Title: Neurospora crassa ara-1 (Leucine aminopeptidase 2)

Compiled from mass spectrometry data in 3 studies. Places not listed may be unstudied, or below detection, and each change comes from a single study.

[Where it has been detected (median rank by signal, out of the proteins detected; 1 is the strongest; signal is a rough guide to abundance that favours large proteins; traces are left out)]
mycelium: no. 390 of 3600 (1 study)
conidia: no. 650 of 3600 (1 study)
cultured cells: no. 680 of 3200 (2 studies, 520 to 840)